Title: Arabidopsis thaliana ATTI1 (Defensin-like protein 195) [Q42328]

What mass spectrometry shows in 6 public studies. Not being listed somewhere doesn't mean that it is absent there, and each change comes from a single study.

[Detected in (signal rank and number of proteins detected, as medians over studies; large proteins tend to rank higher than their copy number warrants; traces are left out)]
seed  #3900 of 7800 (1 study)

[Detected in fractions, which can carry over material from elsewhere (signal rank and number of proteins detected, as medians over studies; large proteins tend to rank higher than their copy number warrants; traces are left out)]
seedling-fungus co-culture, culture medium (Arabidopsis thaliana with Trichoderma harzianum)  #9 of 560 (1 study)
leaf, apoplastic fluid  #380 of 1300 (1 study)

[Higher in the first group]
150 mM NaCl for 2 days vs untreated, in Col-0 — seedlings of Arabidopsis thaliana Col-0 — 7.1-fold (n=3)
var1-1 mutant vs wild type, under cold stress at 12 °C — whole Arabidopsis thaliana plants — 10-fold (n=3)

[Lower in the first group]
imbibed (48 h) vs after-ripened seeds, monosomal fraction — seeds of Arabidopsis thaliana accession Cvi-0 — 2.6-fold (n=3)